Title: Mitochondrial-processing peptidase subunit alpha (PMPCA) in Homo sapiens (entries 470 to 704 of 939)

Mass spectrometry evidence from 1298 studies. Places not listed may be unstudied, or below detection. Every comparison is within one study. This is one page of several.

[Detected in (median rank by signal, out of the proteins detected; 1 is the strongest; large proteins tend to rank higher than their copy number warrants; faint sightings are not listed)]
- hESC-derived organoids	rank 1800 of 7200 (1 study)
- BxPC-3 cells	rank 1300 of 3300 (3 studies, 1300 to 1500)
- HPAC cells	rank 1400 of 4100 (2 studies, 1200 to 1600)
- bone marrow stromal stem cells	rank 1300 of 3700 (1 study)
- triple-negative breast cancer cells	rank 1000 of 2300 (1 study)
- differentiated neurons	rank 1200 of 3200 (1 study)
- liver sinusoidal endothelial cells	rank 1800 of 6800 (1 study)
- KM12C cells	rank 1800 of 6800 (1 study)
- colon goblet cells	rank 1800 of 6800 (1 study)
- retinal pigment epithelium	rank 1900 of 7100 (1 study)
- HMy2.C1R cells	rank 1900 of 7700 (1 study)
- SCC61 cells	rank 1300 of 3300 (1 study)
- ACH-3P cells	rank 1100 of 2600 (1 study)
- pancreas	rank 1500 of 4500 (5 studies, 1400 to 2900)
- ES-2 cells	rank 1500 of 4800 (1 study)
- hematopoietic stem cells	rank 1300 of 3500 (1 study)
- medulloblastoma	rank 2000 of 7700 (2 studies, 1900 to 2000)
- iPSC-derived midbrain dopaminergic neurons	rank 1800 of 6800 (2 studies, 1700 to 2000)
- iPSC-derived macrophages	rank 1500 of 4500 (4 studies, 1200 to 2500)
- WI-38 cells	rank 1100 of 2500 (1 study)
- pancreatic tumor	rank 2000 of 8200 (2 studies, 1400 to 2600)
- MOLT-16 cells	rank 1300 of 3400 (1 study)
- esophagus	rank 1700 of 5900 (2 studies, 1500 to 1900)
- intestinal epithelial cell monolayers	rank 1700 of 5500 (1 study)
- SNU-387 cells	rank 1800 of 6300 (2 studies, 1000 to 2600)
- placenta	rank 900 of 1600 (1 study)
- QH cells	rank 1300 of 3500 (1 study)
- SUP-T1 cells	rank 1300 of 3100 (1 study)
- HSB-2 cells	rank 1300 of 3300 (1 study)
- transplanted colon organoids	rank 1600 of 4700 (1 study)
- iPS cells	rank 1300 of 3400 (5 studies, 650 to 1400)
- midbrain organoids	rank 1800 of 6300 (1 study)
- SK-MEL-239 cells	rank 1600 of 4700 (1 study)
- 786-O cells	rank 990 of 1900 (2 studies, 890 to 1100)
- A673 cells	rank 1800 of 5900 (2 studies, 1500 to 2000)
- brain organoids (Homo sapiens with Oropouche virus)	rank 1700 of 5200 (1 study)
- iPSC-derived endothelial cells	rank 1900 of 6700 (1 study)
- honeycomb cyst airway	rank 1400 of 3500 (1 study)
- memory T cells	rank 1700 of 5500 (1 study)
- ARPE-19 cells	rank 1900 of 6600 (2 studies, 1600 to 2100)
- MCF7-TR cells	rank 1300 of 3100 (1 study)
- fibroblasts	rank 1700 of 5700 (6 studies, 1100 to 2800)
- liver microtissues	rank 840 of 1300 (1 study)
- AsPC-1 cells	rank 1500 of 4000 (3 studies, 920 to 1600)
- A549 cells (Homo sapiens with Influenza B virus)	rank 1700 of 5300 (1 study)
- lung microvascular endothelial cells	rank 1600 of 4600 (1 study)
- A549-ACE2 cells (Homo sapiens with Severe acute respiratory syndrome-related coronavirus)	rank 1700 of 5700 (1 study)
- HepaRG cells	rank 1100 of 2200 (2 studies, 1000 to 1200)
- LNCaP-abl cells	rank 1000 of 1900 (1 study)
- KARPAS-45 cells	rank 1300 of 3400 (1 study)
- cultured adipocytes	rank 1800 of 6000 (1 study)
- HPDE cells	rank 1200 of 2500 (1 study)
- NBL-S cells	rank 1500 of 3900 (1 study)
- stem cell-derived islets	rank 1600 of 4700 (1 study)
- NCI-H2030 cells	rank 1800 of 5600 (2 studies, 1600 to 1900)
- A549 cells	rank 1900 of 6300 (27 studies, middle half 1600 to 2000)
- AGS cells	rank 1700 of 5300 (3 studies, 1400 to 2000)
- brain	rank 1600 of 4900 (4 studies, 1300 to 2600)
- P12-ICHIKAWA cells	rank 1400 of 3300 (1 study)
- BJ-5ta cells	rank 1900 of 6400 (1 study)
- premotor cortex	rank 1400 of 3700 (1 study)
- aortic endothelial cells	rank 1800 of 6100 (2 studies, 1200 to 2500)
- OPM-2 cells	rank 2100 of 8100 (1 study)
- alveolar type 2 epithelial cells	rank 1200 of 2600 (1 study)
- MDA-MB-415 cells	rank 1500 of 4000 (1 study)
- Calu-3 cells (Homo sapiens with Severe acute respiratory syndrome coronavirus 2)	rank 2000 of 7400 (4 studies, 1300 to 2800)
- hTERT-BJ-5ta fibroblasts	rank 1100 of 2300 (1 study)
- 2102Ep cells	rank 1300 of 3200 (1 study)
- KM12SM cells	rank 1900 of 6700 (1 study)
- MFM223 and MDA-MB-231 cells	rank 2000 of 6900 (1 study)
- vertebra bone marrow	rank 1700 of 5400 (1 study)
- pancreatic cancer cell lines	rank 1400 of 3500 (1 study)
- kidney	rank 1300 of 3200 (7 studies, 870 to 1600)
- HPNE cells	rank 1700 of 4900 (1 study)
- 451Lu cells	rank 1500 of 4000 (1 study)
- podocytes	rank 1200 of 2700 (2 studies, 940 to 1500)
- dermal fibroblasts	rank 1700 of 5300 (10 studies, middle half 1600 to 2400)
- activated CD4+ T cells	rank 1400 of 3400 (1 study)
- HEK293T cells (Homo sapiens with Severe acute respiratory syndrome coronavirus 2)	rank 1700 of 5200 (1 study)
- pheochromocytoma cells	rank 1400 of 3600 (1 study)
- HFFF-TERT fibroblasts (Homo sapiens with Vaccinia virus)	rank 2000 of 6900 (2 studies, 1900 to 2100)
- hippocampal graft (Homo sapiens with Mus musculus)	rank 2100 of 7600 (1 study)
- HFFF-TERT fibroblasts	rank 2000 of 6900 (2 studies, 1900 to 2100)
- naive T cells	rank 1800 of 5400 (1 study)
- OE33 cells	rank 1600 of 4600 (2 studies, 1500 to 1800)
- mature monocyte-derived dendritic cells (Homo sapiens with human herpesvirus 2)	rank 1500 of 3800 (1 study)
- RT-112 cells	rank 1200 of 2600 (1 study)
- iPSC-derived cortical neurons	rank 1800 of 5500 (2 studies, 1700 to 1900)
- cardiac microtissue	rank 1400 of 3300 (1 study)
- RMG-1 cells	rank 1200 of 2500 (1 study)
- subcutaneous adipose tissue	rank 1500 of 3900 (3 studies, 1000 to 3400)
- PEER cells	rank 1400 of 3400 (1 study)
- Huh7 cells (Homo sapiens with Zika virus)	rank 1000 of 1800 (1 study)
- brown adipocytes	rank 1300 of 3100 (1 study)
- olfactory neuroepithelial cells	rank 1300 of 2900 (1 study)
- metastatic tumor	rank 1100 of 2100 (1 study)
- H1688 cells	rank 1100 of 2200 (1 study)
- colon mucosa	rank 1500 of 3700 (4 studies, 1300 to 1700)
- Burkitt lymphoma tumor	rank 1700 of 4900 (1 study)
- Caki-1 cells	rank 1300 of 2800 (2 studies)
- KM12 cells	rank 1800 of 5500 (2 studies, 1200 to 2500)
- OMM2.5 cells	rank 1400 of 3400 (1 study)
- sperm	rank 1800 of 5000 (3 studies, 1500 to 2000)
- pancreatic ductal adenocarcinoma xenograft (Homo sapiens with Mus musculus)	rank 1300 of 2800 (1 study)
- meibomian gland carcinoma cells	rank 1500 of 3800 (1 study)
- SUIT-2 cells	rank 1200 of 2300 (2 studies, 990 to 1400)
- skeletal muscle	rank 1400 of 3200 (7 studies, 1000 to 2400)
- ECRF24 cells	rank 1400 of 3300 (1 study)
- bone marrow mesenchymal stromal cells	rank 1700 of 4800 (2 studies, 1700 to 1800)
- jejunal enterocytes	rank 2000 of 6200 (1 study)
- cerebral cortex	rank 1900 of 5500 (5 studies, 1500 to 2300)
- MDA-MB-231 cells	rank 1700 of 4800 (32 studies, middle half 1500 to 1900)
- SW1990 cells	rank 2100 of 7000 (1 study)
- myotubes	rank 1300 of 2500 (3 studies, 1000 to 2000)
- patient-derived glioblastoma cells	rank 1600 of 4100 (1 study)
- skeletal muscle fibers	rank 1200 of 2300 (4 studies, 390 to 1700)
- SU-DIPGXIII cells	rank 1300 of 2600 (1 study)
- BPH1 cells	rank 1000 of 1600 (1 study)
- MKN cells	rank 1200 of 2200 (1 study)
- BT40 cells	rank 1700 of 4600 (1 study)
- NCI-H1650 cells	rank 1500 of 3300 (1 study)
- monocyte-derived mature dendritic cells (Homo sapiens with Human alphaherpesvirus 1)	rank 1600 of 3900 (1 study)
- high-grade glioma	rank 1700 of 4600 (1 study)
- BeWo b30 cells	rank 1600 of 4000 (1 study)
- synovial fibroblasts	rank 2000 of 6000 (1 study)
- colon	rank 1700 of 4400 (6 studies, 1300 to 2000)
- temporal cortex	rank 1800 of 4800 (2 studies, 1600 to 1900)
- HK-2 cells (Homo sapiens with Severe acute respiratory syndrome coronavirus 2)	rank 1700 of 4300 (1 study)
- esophageal epithelium	rank 1300 of 2500 (1 study)
- telencephalic organoids	rank 2000 of 5900 (1 study)
- colorectal adenoma	rank 1900 of 5200 (2 studies, 1600 to 2200)
- mesangial cells	rank 2100 of 6800 (1 study)
- HFF-1 cells (Homo sapiens with Monkeypox virus)	rank 1400 of 3000 (1 study)
- luminal progenitor cells	rank 2000 of 5800 (1 study)
- HMEC-1 cells	rank 1500 of 3300 (1 study)
- CaOV3 cells	rank 1800 of 5000 (1 study)
- ReN-derived astrocytes	rank 1300 of 2300 (1 study)
- small airway	rank 1300 of 2600 (1 study)
- neuroepithelial stem cells	rank 1500 of 3200 (1 study)
- breast cell lines	rank 1300 of 2300 (1 study)
- NCI-H292 cells	rank 2000 of 6000 (1 study)
- HFE cells	rank 1100 of 1700 (1 study)
- skeletal muscle myotubes	rank 1500 of 3400 (2 studies, 1400 to 1700)
- blood outgrowth endothelial cells	rank 2400 of 8300 (1 study)
- endometrium	rank 1700 of 4000 (1 study)
- HPB-ALL cells	rank 1500 of 3200 (1 study)
- SK-OV-3 cells	rank 1700 of 4400 (4 studies, 1600 to 2000)
- PL45 cells	rank 1300 of 2500 (1 study)
- germinal vesicle oocytes	rank 2100 of 6000 (1 study)
- RD cells (Homo sapiens with Enterovirus A71)	rank 1300 of 2600 (1 study)
- UMRC-2 cells	rank 1300 of 2400 (1 study)
- exocrine pancreas parenchyma	rank 2000 of 5900 (1 study)
- induced regulatory T cells	rank 1600 of 3500 (1 study)
- brain endothelial cells	rank 2500 of 8500 (1 study)
- Tig120 fibroblasts	rank 1600 of 3500 (1 study)
- PeTa cells	rank 1600 of 3700 (1 study)
- pelvis bone marrow	rank 2000 of 5500 (1 study)
- thoracic aorta	rank 2200 of 6800 (1 study)
- chronic lymphocytic leukemia cells	rank 1700 of 3800 (3 studies, 760 to 1800)
- adipose-derived stem cells	rank 1500 of 3100 (1 study)
- blood platelets	rank 1700 of 4100 (1 study)
- HFF cells infected with parasites (Toxoplasma gondii with Homo sapiens)	rank 1700 of 4000 (1 study)
- mature monocyte-derived dendritic cells	rank 1700 of 3800 (1 study)
- HLE-B3 cells	rank 1800 of 4600 (1 study)
- SK-HEP-1 cells	rank 1600 of 3600 (1 study)
- mammary xenograft tumor (Homo sapiens with Mus musculus)	rank 2500 of 8100 (1 study)
- cardiac endothelial cells	rank 2500 of 8400 (1 study)
- oocytes	rank 1200 of 1900 (1 study)
- kidney endothelial cells	rank 2500 of 8500 (1 study)
- endothelial colony forming cells	rank 2500 of 8300 (1 study)
- HGEK-16 gingival keratinocytes (Homo sapiens with Aggregatibacter actinomycetemcomitans)	rank 1600 of 3300 (1 study)
- lung endothelial cells	rank 2500 of 8500 (1 study)
- Huh-7 Lunet cells	rank 1400 of 2700 (1 study)
- nasal epithelium ALI culture (Homo sapiens with Severe acute respiratory syndrome coronavirus 2)	rank 1800 of 4300 (1 study)
- visceral adipose tissue	rank 1100 of 1600 (1 study)
- peripheral blood mononuclear cells	rank 2200 of 6100 (4 studies, 1600 to 2900)
- skin fibroblasts	rank 1800 of 4100 (9 studies, middle half 1700 to 2300)
- HFF-1 cells	rank 1900 of 4700 (4 studies, 1700 to 2300)
- skull bone marrow	rank 1800 of 4300 (1 study)
- IMR-32 cells	rank 1600 of 3200 (1 study)
- nasal epithelium ALI culture	rank 1800 of 4300 (1 study)
- C1R cells	rank 1300 of 2200 (1 study)
- LN-18 cells	rank 1300 of 2300 (1 study)
- LOUCY cells	rank 1700 of 3600 (1 study)
- liver endothelial cells	rank 2600 of 8400 (1 study)
- epidermal keratinocytes	rank 1600 of 3400 (2 studies, 980 to 2300)
- MKN45 cells	rank 1400 of 2400 (1 study)
- lung	rank 1900 of 4700 (7 studies, 1300 to 2800)
- 2-cell embryo	rank 2200 of 6100 (1 study)
- iPSC-derived cardiomyocyte differentiation culture	rank 1900 of 4400 (1 study)
- intestinal organoid monolayers (Homo sapiens with microbial community)	rank 2300 of 6300 (1 study)
- pleura	rank 2200 of 5500 (1 study)
- macrophages	rank 1700 of 3600 (2 studies, 1500 to 2000)
- right atrial appendage	rank 1800 of 3900 (1 study)
- HGEK-16 gingival keratinocytes (Homo sapiens with Aggregatibacter aphrophilus with Aggregatibacter actinomycetemcomitans)	rank 1700 of 3300 (1 study)
- diffuse intrinsic pontine glioma cells	rank 1500 of 2600 (1 study)
- CD4+CCR6+ T cells	rank 2100 of 5000 (1 study)
- epithelium overlying fibroblastic foci	rank 1500 of 2500 (1 study)
- kidney organoids	rank 1800 of 3800 (2 studies, 1500 to 2100)
- blastocyst	rank 2200 of 5800 (1 study)
- CD8+ T cell clones	rank 1600 of 2800 (1 study)
- ascending colon	rank 1400 of 2300 (1 study)
- foreskin fibroblasts	rank 1600 of 3000 (3 studies, 1500 to 1900)
- lung tumor	rank 2000 of 4700 (5 studies, 1600 to 3600)
- bile duct	rank 2000 of 4600 (1 study)
- adrenal medulla	rank 1500 of 2400 (1 study)
- head and neck squamous cell carcinoma tumor	rank 2800 of 9200 (1 study)
- monocytes	rank 1700 of 3400 (2 studies, 1600 to 1900)
- dentate gyrus	rank 2100 of 4900 (1 study)
- muscle-tendon tissue	rank 1600 of 3000 (1 study)
- dental pulp stem cells	rank 2000 of 4400 (1 study)
- Purkinje cells	rank 1700 of 3400 (1 study)
- double-positive cells	rank 2300 of 5800 (1 study)
- neural stem cell spheroids	rank 1500 of 2600 (1 study)
- breast	rank 2400 of 6600 (2 studies, 1600 to 3200)
- stem cell-derived cardiomyocyte aggregates	rank 1900 of 4000 (1 study)
- jejunal mucosa	rank 2400 of 6400 (1 study)
- neurons	rank 2300 of 5800 (1 study)
- H226 cells	rank 1700 of 3100 (1 study)
- metastatic pancreatic ductal adenocarcinoma tumor	rank 2500 of 7000 (1 study)
- H1944 cells	rank 1600 of 2700 (1 study)
- monocyte-derived mature dendritic cells (Homo sapiens with Human alphaherpesvirus 2)	rank 1900 of 3900 (1 study)
- intracellular in epithelial cells (Pseudomonas aeruginosa with Homo sapiens)	rank 2000 of 4200 (1 study)
- cytotrophoblast progenitor cells	rank 1700 of 2900 (1 study)
- HGEK-16 gingival keratinocytes (Homo sapiens with Aggregatibacter aphrophilus)	rank 1800 of 3300 (1 study)
- A549 cells (Homo sapiens with Severe acute respiratory syndrome coronavirus 2)	rank 2000 of 4100 (4 studies, 1900 to 2100)
- HCT-15 cells	rank 2400 of 5900 (2 studies, 1600 to 3200)
- TIG-3 cells	rank 2600 of 6700 (1 study)
- substantia nigra	rank 2200 of 5000 (2 studies, 2100 to 2400)
- skin	rank 2200 of 4700 (5 studies, 2000 to 2300)
- HCC1937 cells	rank 2000 of 4100 (1 study)
- myoblasts	rank 1600 of 2700 (2 studies, 1300 to 2000)
- RPTEC/TERT1 cells	rank 1800 of 3300 (2 studies, 1500 to 2200)
- LN-229 cells	rank 1700 of 2900 (1 study)
- conventional CD4+ T cells	rank 1800 of 3000 (1 study)